Title: CNPY2, Saposin B-type domain-containing protein in Gallus gallus

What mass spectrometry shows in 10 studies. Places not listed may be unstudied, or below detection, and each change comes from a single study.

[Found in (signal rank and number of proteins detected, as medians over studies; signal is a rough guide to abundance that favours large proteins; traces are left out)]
embryonic fibroblasts	#220 of 2300 (1 study)
midbrain	#600 of 5800 (1 study)
liver	#610 of 3300 (2 studies, 440 to 780)
chondrogenic micromass culture	#1000 of 5900 (1 study)
brain	#1800 of 6300 (1 study)
breast muscle	#880 of 1300 (1 study)
DT40 cells	#2300 of 4100 (1 study)
bursa of Fabricius (Gallus gallus with Reticuloendotheliosis virus)	#2800 of 5600 (1 study)

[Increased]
day 15 vs day 1 of chondrogenic culture, in chondrogenic micromass cultures from chicken embryonic limb bud chondroprogenitor cells: 3.5-fold (n=3)
day 6 vs day 1 of chondrogenic culture, in chondrogenic micromass cultures from chicken embryonic limb bud chondroprogenitor cells: 2.7-fold (n=3)

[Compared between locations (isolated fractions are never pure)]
migrasomes (collagen) vs cell body, in Gallus gallus embryo cells: 2.8-fold higher (n=3)
migrasomes (trypsin) vs cell body, in Gallus gallus embryo cells: 2.8-fold higher (n=2)